Strictosidine synthase conserved region domain-containing protein (5565604) in Aedes aegypti

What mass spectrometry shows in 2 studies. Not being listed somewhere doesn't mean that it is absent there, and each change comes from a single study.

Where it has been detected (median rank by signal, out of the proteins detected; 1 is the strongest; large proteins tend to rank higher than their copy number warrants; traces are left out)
embryo (Aedes aegypti with Wolbachia pipientis); rank 530 of 1000 (1 study)
midgut; rank 1500 of 2900 (1 study)

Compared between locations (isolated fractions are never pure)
early embryo vs testis — Aedes aegypti — 2.8-fold higher (n=3)